# Interferon-gamma response of cultured human cardiac endothelial cells

Primary human cardiac microvascular endothelial cells were grown in culture and either left untreated or treated with interferon-gamma. This inflammatory cytokine signals through STAT1 to induce antiviral, antigen-presentation and immune-checkpoint genes.

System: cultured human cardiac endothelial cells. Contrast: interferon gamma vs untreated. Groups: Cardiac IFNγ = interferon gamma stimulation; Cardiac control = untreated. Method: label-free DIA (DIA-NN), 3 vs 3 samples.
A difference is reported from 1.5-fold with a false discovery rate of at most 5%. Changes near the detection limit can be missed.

Of 8380 proteins compared, 87 were higher and 1 lower in “Cardiac IFNγ” than in “Cardiac control”.

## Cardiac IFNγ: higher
Guanylate-binding protein 4 (GBP4): 56×, 3/3 agree; Interferon-induced protein with tetratricopeptide repeats 3 (IFIT3): 47×, 3/3 agree; Guanylate-binding protein 1 (GBP1): 36×, 3/3 agree; Bone marrow stromal antigen 2 (BST2): 24×, 3/3 agree; Cathepsin S (CTSS): 20×, 3/3 agree; Guanylate-binding protein 7 (GBP7/GBP4): 17×, 3/3 agree; Guanylate-binding protein 2 (GBP2): 12×, 3/3 agree; Antigen peptide transporter 1 (TAP1): 9×, 3/3 agree; Tryptophan--tRNA ligase, cytoplasmic (WARS1): 8.4×, 3/3 agree; Interferon-induced helicase C domain-containing protein 1 (IFIH1): 8.2×, 3/3 agree; Thymidine phosphorylase (TYMP): 8.1×, 3/3 agree; Proteasome subunit beta type-10 (PSMB10): 7.9×, 3/3 agree; Interferon-induced protein with tetratricopeptide repeats 2 (IFIT2): 7.8×, 3/3 agree; Apolipoprotein L2 (APOL2): 7×, 3/3 agree; Protein mono-ADP-ribosyltransferase PARP14 (PARP14): 6.7×, 3/3 agree; Antigen peptide transporter 2 (TAP2): 6.7×, 3/3 agree; Interferon-induced GTP-binding protein Mx1 (MX1): 6.2×, 3/3 agree; Sp110 nuclear body protein (SP110): 6×, 3/3 agree; Probable ATP-dependent RNA helicase DDX60 (DDX60): 5.9×, 3/3 agree; Sterile alpha motif domain-containing protein 9-like (SAMD9L): 5.6×, 3/3 agree; Signal transducer and activator of transcription 2 (STAT2): 5.5×, 3/3 agree; HLA class I histocompatibility antigen, B alpha chain (HLA-B): 5.4×, 3/3 agree; Interleukin-15 receptor subunit alpha (IL15RA): 5×, 3/3 agree; Tapasin (TAPBP): 4.9×, 3/3 agree; HLA class I histocompatibility antigen, C alpha chain (HLA-C): 4.8×, 3/3 agree; Programmed cell death 1 ligand 1 (CD274): 4.8×, 3/3 agree; Programmed cell death 1 ligand 2 (PDCD1LG2): 4.6×, 3/3 agree; ATP-dependent RNA helicase DHX58 (DHX58): 4.6×, 3/3 agree; Dihydropyrimidine dehydrogenase [NADP(+)] (DPYD): 4.6×, 3/3 agree.
Deoxynucleoside triphosphate triphosphohydrolase SAMHD1 (SAMHD1): 4.2×, 3/3 agree; Tyrosine-protein kinase JAK2 (JAK2): 4.2×, 3/3 agree; TRAF-type zinc finger domain-containing protein 1 (TRAFD1): 4×, 3/3 agree; 2'-5'-oligoadenylate synthase 3 (OAS3): 3.8×, 3/3 agree; Rho-related BTB domain-containing protein 3 (RHOBTB3): 3.7×, 3/3 agree; NEDD8 ultimate buster 1 (NUB1): 3.3×, 3/3 agree; Beta-2-microglobulin (B2M): 3.2×, 3/3 agree; HLA class I histocompatibility antigen, alpha chain E (HLA-E): 2.6×, 3/3 agree; Cathepsin O (CTSO): 2.5×, 3/3 agree; Solute carrier family 12 member 7 (SLC12A7): 2.5×, 3/3 agree; HLA class I histocompatibility antigen, A alpha chain (HLA-A): 2.3×, 3/3 agree; RanBP-type and C3HC4-type zinc finger-containing protein 1 (RBCK1): 2.2×, 3/3 agree; Golgi membrane protein 1 (GOLM1): 2.2×, 3/3 agree; GTPase IMAP family member 7 (GIMAP7): 1.9×, 3/3 agree.

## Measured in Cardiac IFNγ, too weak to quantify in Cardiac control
HLA class II histocompatibility antigen gamma chain (CD74): 3/3 replicates; Guanylate-binding protein 5 (GBP5): 3/3 replicates; C-X-C motif chemokine 9 (CXCL9): 3/3 replicates; HLA class II histocompatibility antigen, DR alpha chain (HLA-DRA): 3/3 replicates; C-X-C motif chemokine 10 (CXCL10): 3/3 replicates; Ubiquitin D (UBD): 3/3 replicates; HLA class II histocompatibility antigen, DRB1 beta chain (HLA-DRB1): 3/3 replicates; Guanylate-binding protein 6 (GBP6/GBP4): 3/3 replicates; Epithelial-stromal interaction protein 1 (EPSTI1): 3/3 replicates; Interleukin-18-binding protein (IL18BP): 3/3 replicates; HLA class II histocompatibility antigen, DP alpha 1 chain (HLA-DPA1): 3/3 replicates.
Receptor-transporting protein 4 (RTP4): 3/3 replicates; Thy-1 membrane glycoprotein (THY1): 3/3 replicates; F-box only protein 6 (FBXO6): 3/3 replicates; Fractalkine (CX3CL1): 3/3 replicates; MHC class II transactivator (CIITA): 3/3 replicates; Complement C1s subcomponent (C1S): 3/3 replicates; Protein NLRC5 (NLRC5): 3/3 replicates; GTP cyclohydrolase 1 (GCH1): 3/3 replicates; P2X purinoceptor 7 (P2RX7): 3/3 replicates; Basic leucine zipper transcriptional factor ATF-like 2 (BATF2): 3/3 replicates; LHFPL tetraspan subfamily member 6 protein (LHFPL6): 3/3 replicates.
Src kinase-associated phosphoprotein 2 (SKAP2): 3/3 replicates; Interferon-induced GTP-binding protein Mx2 (MX2): 3/3 replicates; Ninjurin-1 (NINJ1): 3/3 replicates; Polycomb group RING finger protein 5 (PCGF5): 3/3 replicates; 2'-5'-oligoadenylate synthase-like protein (OASL): 3/3 replicates; Complement C2 (C2): 3/3 replicates; Kinesin-like protein KIF19 (KIF19): 3/3 replicates; TRAF-interacting protein with FHA domain-containing protein A (TIFA): 3/3 replicates; Apolipoprotein L6 (APOL6): 3/3 replicates; Complement factor B (CFB): 3/3 replicates; Calcium homeostasis modulator protein 6 (CALHM6): 3/3 replicates.
RecQ-mediated genome instability protein 2 (RMI2): 3/3 replicates; Tumor necrosis factor ligand superfamily member 13B (TNFSF13B): 3/3 replicates; CCAAT/enhancer-binding protein beta (CEBPB): 3/3 replicates; Rap guanine nucleotide exchange factor 5 (RAPGEF5): 3/3 replicates; Oxysterols receptor LXR-beta (NR1H2): 3/3 replicates; Histone-lysine N-methyltransferase, H3 lysine-36 specific (NSD1): 3/3 replicates; Fucose mutarotase (FUOM): 3/3 replicates; Beta-citrylglutamate synthase B (RIMKLB): 3/3 replicates; Transmembrane protein 62 (TMEM62): 3/3 replicates; Inositol polyphosphate multikinase (IPMK): 3/3 replicates; Enhancer of polycomb homolog 2 (EPC2): 3/3 replicates.

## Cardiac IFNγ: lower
Tumor necrosis factor receptor superfamily member 10B (TNFRSF10B): 3.2×, 3/3 agree.

Interferon induces both ligands of the PD-1 checkpoint receptor, CD274 (PD-L1) and PDCD1LG2 (PD-L2), together with class I and class II antigen-presentation proteins. It also induces the T-cell-attracting chemokines CXCL9 and CXCL10. The TRAIL receptor TNFRSF10B decreases.